CAR 16:2

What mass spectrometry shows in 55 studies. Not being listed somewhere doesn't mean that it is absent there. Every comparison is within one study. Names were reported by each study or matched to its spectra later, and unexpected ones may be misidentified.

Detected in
- blood plasma (Homo sapiens)  5 studies
- blood serum (Homo sapiens)  5 studies
- blood serum (Mus musculus)  5 studies
- liver (Mus musculus)  5 studies
- heart (Mus musculus)  3 studies
- blood serum (Rattus norvegicus)  3 studies
- liver (Rattus norvegicus)  3 studies
- blood plasma (Rattus norvegicus)  3 studies
- urine (Homo sapiens)  2 studies
- skeletal muscle (Mus musculus)  2 studies
- blood plasma (Mus musculus)  2 studies
- kidney (Mus musculus)  2 studies
- blood serum (Bos taurus)  1 study
- duodenum (Canis lupus familiaris)  1 study
- ileum (Canis lupus familiaris)  1 study
- colon (Canis lupus familiaris)  1 study
- rectum (Canis lupus familiaris)  1 study
- subcutaneous adipose tissue (Homo sapiens)  1 study
- visceral adipose tissue (Homo sapiens)  1 study
- jejunum lumen (Homo sapiens)  1 study
- induced pluripotent stem cells (Homo sapiens)  1 study
- pluripotent stem cells (Homo sapiens)  1 study
- definitive endoderm (Homo sapiens)  1 study
- anterior foregut endoderm (Homo sapiens)  1 study
- lung progenitor cells (Homo sapiens)  1 study
- intestinal lumen (Homo sapiens)  1 study
- stool (Homo sapiens)  1 study
- left ventricle (Homo sapiens)  1 study
- ear skin (Mus musculus)  1 study
- small intestine (Mus musculus)  1 study
- epididymal adipose tissue (Mus musculus)  1 study
- small intestine contents (Mus musculus)  1 study
- colon (Mus musculus)  1 study
- spleen (Mus musculus)  1 study
- skeletal muscle (tibialis anterior) (Mus musculus)  1 study
- skeletal muscle (upper arm) (Mus musculus)  1 study
- retina (Mus musculus)  1 study
- intestinal epithelial cells (Mus musculus)  1 study
- lung (Mus musculus)  1 study
- liver tumor (Mus musculus)  1 study
- feces (Mus musculus)  1 study
- extensor digitorum longus muscle (Mus musculus)  1 study
- soleus muscle (Mus musculus)  1 study
- CD8+ T cells (Mus musculus)  1 study
- blood serum (Oncorhynchus mykiss)  1 study
- hippocampus (Rattus norvegicus)  1 study
- gastrocnemius muscle (Rattus norvegicus)  1 study
- heart (Rattus norvegicus)  1 study
- kidney (Rattus norvegicus)  1 study
- lung (Rattus norvegicus)  1 study
- brown adipose tissue (Rattus norvegicus)  1 study
- white adipose tissue (Rattus norvegicus)  1 study
- cultured cells (Trypanosoma brucei brucei)  1 study

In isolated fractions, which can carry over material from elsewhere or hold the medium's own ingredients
- heart interstitial fluid, interstitial fluid (Mus musculus)  1 study
- kidney interstitial fluid, interstitial fluid (Mus musculus)  1 study
- liver interstitial fluid, interstitial fluid (Mus musculus)  1 study
- lung interstitial fluid, interstitial fluid (Mus musculus)  1 study

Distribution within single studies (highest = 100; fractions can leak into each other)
- Canis lupus familiaris: ileum 100, colon 68, duodenum 30, rectum 21
- Mus musculus: heart 100, kidney 9, lung 4, liver 2
- Mus musculus: heart interstitial fluid interstitial fluid 100, liver interstitial fluid interstitial fluid 14, kidney interstitial fluid interstitial fluid 14, lung interstitial fluid interstitial fluid 4

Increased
- plasma of adult male C57BL/6 mice fasted for 6 h | 4°C vs room temperature exposure for 6 h, fasted | 1.6× (n=20)
- serum of male student race walkers | immediately after race walking vs before exercise | 3.7× (n=19)
- serum of male student race-walking athletes | immediately after race walk vs before race walk | 3.3× (n=19)
- activated splenic naive CD8+ T cells from male C57BL/6J mice, cultured with anti-CD3, anti-CD28 and IL-2 for 24 h | G6pd knockout vs G6pd control | 7.1× (n=3)
- cultured bloodstream-form Trypanosoma brucei brucei strain 427 cells | MMV688796 (0.5 µM, 5 h) vs DMSO | 3.9× (n=3)
- embryos of Caenorhabditis elegans | parental P. vranovensis exposure vs parental E. coli HB101 | 1.7× (n=2)
- liver of male C57BL/6J mice | aged (112 weeks) vs young (8 weeks) | 1.7× (n=5)
- liver of male Wistar rats | 3% D-allulose diet vs control diet | 1.8× (n=6)
- liver of female fetuses of C57BL/6JRj mice at gestation day 17 | maternal LPS (5 h) vs vehicle | 2× (n=8)
- liver of female fetuses of C57BL/6JRj mice at gestation day 17 | maternal LPS (12 h) vs vehicle | 2.9× (n=8)
- liver of male obese-prone CD Sprague Dawley rats fed a high-fat/high-sucrose diet | GalNAc-siChREBP vs GalNAc-siCtrl | 3.8× (n=4)

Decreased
- plasma of female mice with experimental autoimmune encephalomyelitis | lauric acid-rich diet vs normal chow, both with vehicle | 4.4× (n=9)
- serum of 6-week-old female CB-17 SCID mice | high-fat diet vs normal diet | 1.9× (n=5)
- cultured bloodstream-form Trypanosoma brucei brucei strain 427 cells | MMV688279 (0.5 µM, 5 h) vs DMSO | 16× (n=4)
- cultured bloodstream-form Trypanosoma brucei brucei strain 427 cells | MMV689028 (0.5 µM, 5 h) vs DMSO | 14× (n=4)
- cultured bloodstream-form Trypanosoma brucei brucei strain 427 cells | MMV689029 (0.5 µM, 5 h) vs DMSO | 6.5× (n=4)
- feces of female C57BL/6J mice bearing subcutaneous tumors | high-cellulose purified diet with 8% inulin vs low-fiber purified diet, both with anti-PD-1 | 2.2× (n=6)
- spleen of mice | 11 Gy irradiation vs not irradiated, both iron-infused | 2.6× (n=5)

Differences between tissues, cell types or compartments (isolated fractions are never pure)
- gastrointestinal tract samples of dogs | ileum vs duodenum | 3.3× higher (n=6)
- Mus musculus | kidney vs heart | 16× lower (n=8)
- Mus musculus interstitial fluid | kidney vs heart interstitial fluid | 6.9× lower (n=8)
- Mus musculus | liver vs heart | 52× lower (n=8)
- Mus musculus interstitial fluid | liver vs heart interstitial fluid | 11× lower (n=8)
- Mus musculus | lung vs heart | 26× lower (n=7)
- Mus musculus interstitial fluid | lung vs heart interstitial fluid | 16× lower (n=8)